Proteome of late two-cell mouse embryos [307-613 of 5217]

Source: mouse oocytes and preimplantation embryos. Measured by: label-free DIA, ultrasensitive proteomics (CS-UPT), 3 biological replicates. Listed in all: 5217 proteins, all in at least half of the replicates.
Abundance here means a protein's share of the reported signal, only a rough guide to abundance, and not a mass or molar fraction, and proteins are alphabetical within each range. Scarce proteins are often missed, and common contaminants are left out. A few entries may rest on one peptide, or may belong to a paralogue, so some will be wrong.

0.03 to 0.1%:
Aco1 (Cytoplasmic aconitate hydratase); Aco2 (Aconitate hydratase, mitochondrial); Acot8 (Acyl-coenzyme A thioesterase 8); Actn1 (Alpha-actinin-1); Adk (Adenosine kinase); Ahsa1 (Activator of 90 kDa heat shock protein ATPase homolog 1); Akap12 (A-kinase anchor protein 12); Anxa6 (Annexin A6); Ap1b1 (AP-1 complex subunit beta-1); Astl (Astacin-like metalloendopeptidase); Atg16l1 (Autophagy-related protein 16-1); Atp1a1 (Sodium/potassium-transporting ATPase subunit alpha-1); Atp5f1c (ATP synthase F(1) complex subunit gamma, mitochondrial).
Atp6v0d1 (V-type proton ATPase subunit d 1); Atp6v1a (V-type proton ATPase catalytic subunit A); Atp6v1e1 (V-type proton ATPase subunit E 1); Bola2 (BolA-like protein 2); Btf3l4 (Transcription factor BTF3 homolog 4); Cbr1 (Carbonyl reductase [NADPH] 1); Ccdc6 (Coiled-coil domain-containing protein 6); Cct4 (T-complex protein 1 subunit delta); Cdv3 (Protein CDV3); Cept1 (Choline/ethanolaminephosphotransferase 1); Chdh (Choline dehydrogenase, mitochondrial); Cit (Citron Rho-interacting kinase); Cmpk1 (UMP-CMP kinase).
Cnn2 (Calponin-2); Cops7a (COP9 signalosome complex subunit 7a); Coro1c (Coronin-1C); Cox6b1 (Cytochrome c oxidase subunit 6B1); Cse1l (Exportin-2); Ctps1 (CTP synthase 1); Cycs (Cytochrome c, somatic); Daglb (Diacylglycerol lipase-beta); Dcaf8 (DDB1- and CUL4-associated factor 8); Ddi2 (Protein DDI1 homolog 2); Ddx1 (ATP-dependent RNA helicase DDX1); Diaph1 (Protein diaphanous homolog 1); Dlat (Dihydrolipoyllysine-residue acetyltransferase component of pyruvate dehydrogenase complex, mitochondrial).
Dnaaf5 (Dynein axonemal assembly factor 5); Dstn (Destrin); Dync1h1 (Cytoplasmic dynein 1 heavy chain 1); Ebpl (Emopamil-binding protein-like); Ecpas (Proteasome adapter and scaffold protein ECM29); Ecsit (Evolutionarily conserved signaling intermediate in Toll pathway, mitochondrial); Edc4 (Enhancer of mRNA-decapping protein 4); Eif2s1 (Eukaryotic translation initiation factor 2 subunit 1); Eif2s3y (Eukaryotic translation initiation factor 2 subunit 3, Y-linked); Eif4e3 (Eukaryotic translation initiation factor 4E type 3); Eif6 (Eukaryotic translation initiation factor 6); Erp29 (Endoplasmic reticulum resident protein 29); Fbxw15 (F-box/WD repeat-containing protein 15).
Fkbp4 (Peptidyl-prolyl cis-trans isomerase FKBP4); Gps1 (COP9 signalosome complex subunit 1); Hnrnpa2b1 (Heterogeneous nuclear ribonucleoproteins A2/B1); Hnrnpk (Heterogeneous nuclear ribonucleoprotein K); Huwe1 (E3 ubiquitin-protein ligase HUWE1); Iars1 (Isoleucine--tRNA ligase, cytoplasmic); Idh1 (Isocitrate dehydrogenase [NADP] cytoplasmic); Igbp1 (Immunoglobulin-binding protein 1); Jpt2 (Jupiter microtubule associated homolog 2); Kdm2b (Lysine-specific demethylase 2B); Khdc1a/Khdc1c (KH homology domain-containing protein 1A); Krt8 (Keratin, type II cytoskeletal 8); Lancl1 (Glutathione S-transferase LANCL1).
Lrrc59 (Leucine-rich repeat-containing protein 59); Mapk3 (Mitogen-activated protein kinase 3); Me2 (NAD-dependent malic enzyme, mitochondrial); Mthfd1 (C-1-tetrahydrofolate synthase, cytoplasmic); Myh10 (Myosin-10); Ndufa4 (Cytochrome c oxidase subunit NDUFA4); Nexn (Nexilin); Nup85 (Nuclear pore complex protein Nup85); Pa2g4 (Proliferation-associated protein 2G4); Pabpc1 (Polyadenylate-binding protein 1); Pc (Pyruvate carboxylase, mitochondrial); Pcbp2 (Poly(rC)-binding protein 2); Pdha1 (Pyruvate dehydrogenase E1 component subunit alpha, somatic form, mitochondrial).
Pdhb (Pyruvate dehydrogenase E1 component subunit beta, mitochondrial); Pdxdc1 (Pyridoxal-dependent decarboxylase domain-containing protein 1); Pdxp (Chronophin); Pfdn2 (Prefoldin subunit 2); Pgam5 (Serine/threonine-protein phosphatase PGAM5, mitochondrial); Pik3r1 (Phosphatidylinositol 3-kinase regulatory subunit alpha); Pitrm1 (Presequence protease, mitochondrial); Plac8 (Placenta-specific gene 8 protein); Polr2d (DNA-directed RNA polymerase II subunit RPB4); Prodh (Proline dehydrogenase 1, mitochondrial); Psma1 (Proteasome subunit alpha type-1); Psma6 (Proteasome subunit alpha type-6); Psma7 (Proteasome subunit alpha type-7).
Psmc1 (26S proteasome regulatory subunit 4); Qars1 (Glutamine--tRNA ligase); Qdpr (Dihydropteridine reductase); Rab21 (Ras-related protein Rab-21); Rab3gap2 (Rab3 GTPase-activating protein non-catalytic subunit); Rab5c (Ras-related protein Rab-5C); Racgap1 (Rac GTPase-activating protein 1); Ranbp1 (Ran-specific GTPase-activating protein); Rap2c (Ras-related protein Rap-2c); Rars1 (Arginine--tRNA ligase, cytoplasmic); Rbbp4 (Histone-binding protein RBBP4); Rnf114 (E3 ubiquitin-protein ligase RNF114); Rnf185 (E3 ubiquitin-protein ligase RNF185).
Rpl13 (Large ribosomal subunit protein eL13); Rpl18 (Large ribosomal subunit protein eL18); Rpl29 (Large ribosomal subunit protein eL29); Rpl3 (Large ribosomal subunit protein uL3); Rpl31 (Large ribosomal subunit protein eL31); Rpl6 (Large ribosomal subunit protein eL6); Rpl7 (Large ribosomal subunit protein uL30); Rpl7a (Large ribosomal subunit protein eL8); Rpl8 (Large ribosomal subunit protein uL2); Rpn1 (Dolichyl-diphosphooligosaccharide--protein glycosyltransferase subunit 1); Rps14 (Small ribosomal subunit protein uS11); Rps9 (Small ribosomal subunit protein uS4); Rtcb (RNA-splicing ligase RtcB homolog).
Ruvbl2 (RuvB-like 2); Sdhb (Succinate dehydrogenase [ubiquinone] iron-sulfur subunit, mitochondrial); Sec23a (Protein transport protein Sec23A); Slc3a2 (Amino acid transporter heavy chain SLC3A2); Spry4 (Protein sprouty homolog 4); Stoml2 (Stomatin-like protein 2, mitochondrial); Strn (Striatin); Stx17 (Syntaxin-17); Syt5 (Synaptotagmin-5); Tcea3 (Transcription elongation factor A protein 3); Tpd52l2 (Tumor protein D54); Tpt1 (Translationally-controlled tumor protein); Txndc5 (Thioredoxin domain-containing protein 5).
Txnl1 (Thioredoxin-like protein 1); Txnrd1 (Thioredoxin reductase 1, cytoplasmic); Ube2i (SUMO-conjugating enzyme UBC9); Ube2v1 (Ubiquitin-conjugating enzyme E2 variant 1); Ube2v2 (Ubiquitin-conjugating enzyme E2 variant 2); Uchl3 (Ubiquitin carboxyl-terminal hydrolase isozyme L3); Uqcrc1 (Cytochrome b-c1 complex subunit 1, mitochondrial); Uqcrc2 (Cytochrome b-c1 complex subunit 2, mitochondrial); Usp5 (Ubiquitin carboxyl-terminal hydrolase 5); Vamp7 (Vesicle-associated membrane protein 7); Vdac2 (Non-selective voltage-gated ion channel VDAC2); Vps4a (Vacuolar protein sorting-associated protein 4A); Vta1 (Vacuolar protein sorting-associated protein VTA1 homolog).
Ywhah (14-3-3 protein eta); Zfp57 (Zinc finger protein 57).

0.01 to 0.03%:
Abhd12 (Lysophosphatidylserine lipase ABHD12); Acsl1 (Long-chain-fatty-acid--CoA ligase 1); Actn4 (Alpha-actinin-4); Ada (Adenosine deaminase); Adprh (ADP-ribosylhydrolase ARH1); Adrm1 (Proteasomal ubiquitin receptor ADRM1); Afdn (Afadin); Aldh6a1 (Methylmalonate-semialdehyde/malonate-semialdehyde dehydrogenase [acylating], mitochondrial); Anp32a (Acidic leucine-rich nuclear phosphoprotein 32 family member A); Ap1m1 (AP-1 complex subunit mu-1); Arl3 (ADP-ribosylation factor-like protein 3); Arpc3 (Actin-related protein 2/3 complex subunit 3); Arpc4 (Actin-related protein 2/3 complex subunit 4); Atad1 (Outer mitochondrial transmembrane helix translocase).
Atp2a2 (Sarcoplasmic/endoplasmic reticulum calcium ATPase 2); Atp6ap2 (Renin receptor); Cars1 (Cysteine--tRNA ligase, cytoplasmic); Cct5 (T-complex protein 1 subunit epsilon); Cdk1 (Cyclin-dependent kinase 1); Cdk5 (Cyclin-dependent kinase 5); Cgn (Cingulin); Clpb (Mitochondrial disaggregase); Copg1 (Coatomer subunit gamma-1); Cops8 (COP9 signalosome complex subunit 8); Cox5a (Cytochrome c oxidase subunit 5A, mitochondrial); Cul4b (Cullin-4B); Cyc1 (Cytochrome c1, heme protein, mitochondrial); Ddx5 (Probable ATP-dependent RNA helicase DDX5).
Ddx6 (Probable ATP-dependent RNA helicase DDX6); Dnaja1 (DnaJ homolog subfamily A member 1); Dnaja3 (DnaJ homolog subfamily A member 3, mitochondrial); Dnaja4 (DnaJ homolog subfamily A member 4); Dnajc7 (DnaJ homolog subfamily C member 7); Dppa3 (Developmental pluripotency-associated protein 3); Eif1ax (Eukaryotic translation initiation factor 1A, X-chromosomal); Eif2s2 (Eukaryotic translation initiation factor 2 subunit 2); Eif3a (Eukaryotic translation initiation factor 3 subunit A); Eif3j1 (Eukaryotic translation initiation factor 3 subunit J-A); Eif4a2 (Eukaryotic initiation factor 4A-II); Eif5 (Eukaryotic translation initiation factor 5); Eif5a (Eukaryotic translation initiation factor 5A-1); Elmod2 (ELMO domain-containing protein 2).
Etfb (Electron transfer flavoprotein subunit beta); Exoc5 (Exocyst complex component 5); Fam162a (Protein FAM162A); Gars1 (Glycine--tRNA ligase); Gdf9 (Growth/differentiation factor 9); Glod4 (Glyoxalase domain-containing protein 4); Got1 (Aspartate aminotransferase, cytoplasmic); Gstp1 (Glutathione S-transferase P 1); Gstt2 (Glutathione S-transferase theta-2); Gys1 (Glycogen [starch] synthase, muscle); H1-3 (Histone H1.3); Hadha (Trifunctional enzyme subunit alpha, mitochondrial); Hars1 (Histidine--tRNA ligase, cytoplasmic); Hnrnpa1 (Heterogeneous nuclear ribonucleoprotein A1).
Hnrnpu (Heterogeneous nuclear ribonucleoprotein U); Hspa4l (Heat shock 70 kDa protein 4L); Iah1 (Isoamyl acetate-hydrolyzing esterase 1 homolog); Ipo5 (Importin-5); Iqgap2 (Ras GTPase-activating-like protein IQGAP2); Lamtor4 (Ragulator complex protein LAMTOR4); Letm1 (Mitochondrial proton/calcium exchanger protein); Lmo1 (Rhombotin-1); Lsm1 (U6 snRNA-associated Sm-like protein LSm1); Lsm7 (U6 snRNA-associated Sm-like protein LSm7); Lyplal1 (Lysophospholipase-like protein 1); Lyrm4 (LYR motif-containing protein 4); Mapk1 (Mitogen-activated protein kinase 1); Mapre1 (Microtubule-associated protein RP/EB family member 1).
Mat2b (Methionine adenosyltransferase 2 subunit beta); Mfge8 (Lactadherin); Mif (Macrophage migration inhibitory factor); Mlec (Malectin); Mtmr7 (Phosphatidylinositol-3-phosphate phosphatase MTMR7); Myh11 (Myosin-11); Myog (Myogenin); Naalad2 (N-acetylated-alpha-linked acidic dipeptidase 2); Ncl (Nucleolin); Nln (Neurolysin, mitochondrial); Nlrp4b (NACHT, LRR and PYD domains-containing protein 4B); Nup93 (Nuclear pore complex protein Nup93); Obsl1 (Obscurin-like protein 1); Ovgp1 (Oviduct-specific glycoprotein).
Parp12 (Protein mono-ADP-ribosyltransferase PARP12); Pcbd1 (Pterin-4-alpha-carbinolamine dehydratase); Pccb (Propionyl-CoA carboxylase beta chain, mitochondrial); Pdcd2l (Programmed cell death protein 2-like); Pdzk1 (Na(+)/H(+) exchange regulatory cofactor NHE-RF3); Pfdn1 (Prefoldin subunit 1); Pfn1 (Profilin-1); Pfn2 (Profilin-2); Pgrmc2 (Membrane-associated progesterone receptor component 2); Pld1 (Phospholipase D1); Plxnb2 (Plexin-B2); Ppm1b (Protein phosphatase 1B); Ppp1r7 (Protein phosphatase 1 regulatory subunit 7); Ppp2r1b (Serine/threonine-protein phosphatase 2A 65 kDa regulatory subunit A beta isoform).
Preb (Guanine nucleotide-exchange factor SEC12); Prrc2c (Protein PRRC2C); Psma3 (Proteasome subunit alpha type-3); Psmc2 (26S proteasome regulatory subunit 7); Rab18 (Ras-related protein Rab-18); Rab1a (Ras-related protein Rab-1A); Rab1b (Ras-related protein Rab-1B); Rab2a (Ras-related protein Rab-2A); Rab3d (Ras-related protein Rab-3D); Rab3gap1 (Rab3 GTPase-activating protein catalytic subunit); Rab5b (Ras-related protein Rab-5B); Rap1a (Ras-related protein Rap-1A); Rhoa (Transforming protein RhoA); Rmdn3 (Regulator of microtubule dynamics protein 3).
Rpl22 (Large ribosomal subunit protein eL22); Rpl23a (Large ribosomal subunit protein uL23); Rpl27a (Large ribosomal subunit protein uL15); Rpl35a (Large ribosomal subunit protein eL33); Rpl4 (Large ribosomal subunit protein uL4); Rps11 (Small ribosomal subunit protein uS17); Rps23 (Small ribosomal subunit protein uS12); Rps4x (Small ribosomal subunit protein eS4); Rps5 (Small ribosomal subunit protein uS7); Rps6 (Small ribosomal subunit protein eS6); Rpsa (Small ribosomal subunit protein uS2); Rrm2b (Ribonucleoside-diphosphate reductase subunit M2 B); Ruvbl1 (RuvB-like 1); Samm50 (Sorting and assembly machinery component 50 homolog).
Sars1 (Serine--tRNA ligase, cytoplasmic); Scfd1 (Sec1 family domain-containing protein 1); Sdha (Succinate dehydrogenase [ubiquinone] flavoprotein subunit, mitochondrial); Sec22b (Vesicle-trafficking protein SEC22b); Sec31a (Protein transport protein Sec31A); Slc12a9 (Solute carrier family 12 member 9); Slc25a1 (Tricarboxylate transport protein, mitochondrial); Snx3 (Sorting nexin-3); Srrm2 (Serine/arginine repetitive matrix protein 2); Srsf3 (Serine/arginine-rich splicing factor 3); Stub1 (E3 ubiquitin-protein ligase CHIP); Surf4 (Surfeit locus protein 4); Tm9sf2 (Transmembrane 9 superfamily member 2); Tmed10 (Transmembrane emp24 domain-containing protein 10).
Tmem201 (Transmembrane protein 201); Tpmt (Thiopurine S-methyltransferase); Trim28 (Transcription intermediary factor 1-beta); Tubb1 (Tubulin beta-1 chain); Tufm (Elongation factor Tu, mitochondrial); Txndc17 (Thioredoxin domain-containing protein 17); Uba2 (SUMO-activating enzyme subunit 2); Ube2k (Ubiquitin-conjugating enzyme E2 K); Ube2n (Ubiquitin-conjugating enzyme E2 N); Ubr4 (E3 ubiquitin-protein ligase UBR4); Uqcrb (Cytochrome b-c1 complex subunit 7); Uqcrq (Cytochrome b-c1 complex subunit 8); Uso1 (General vesicular transport factor p115); Usp14 (Ubiquitin carboxyl-terminal hydrolase 14).
Usp15 (Ubiquitin carboxyl-terminal hydrolase 15); Usp7 (Ubiquitin carboxyl-terminal hydrolase 7); Usp9x (Ubiquitin carboxyl-terminal hydrolase 9X); Vapb (Vesicle-associated membrane protein-associated protein B); Vbp1 (Prefoldin subunit 3); Wdr82 (WD repeat-containing protein 82); Yap1 (Transcriptional coactivator YAP1); Ybx2 (Y-box-binding protein 2).